Title: ASG2, Protein ALTERED SEED GERMINATION 2 in Arabidopsis thaliana [Q94BQ3]

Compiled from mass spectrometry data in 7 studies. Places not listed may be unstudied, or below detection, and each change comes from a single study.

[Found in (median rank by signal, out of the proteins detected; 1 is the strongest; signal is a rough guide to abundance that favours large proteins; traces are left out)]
- seed	rank 3000 of 7800 (1 study)
- cell suspension culture	rank 2800 of 4800 (1 study)
- seedling	rank 3500 of 6000 (2 studies, 3400 to 3700)

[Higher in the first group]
- carbon starvation vs control with carbon, in atg5 knockout — Arabidopsis thaliana plants — 1.8x (n=4)
- carbon starvation vs control with carbon, in atg7 knockout — Arabidopsis thaliana plants — 1.6x (n=4)

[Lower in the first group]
- imbibed (48 h) vs after-ripened seeds, monosomal fraction — seeds of Arabidopsis thaliana accession Col-0 — 2.2x (n=3)
- imbibed (48 h) vs after-ripened seeds, monosomal fraction — seeds of Arabidopsis thaliana accession Cvi-0 — 3.1x (n=3)

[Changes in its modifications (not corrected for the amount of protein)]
- K496 ubiquitination (K-ε-GG) (Q94BQ3): dexamethasone (10 µM, 6 h, VND7 induction) vs mock, in VND7-VP16-GR line — 10-day-old Arabidopsis thaliana seedlings — 1.7x higher (n=4)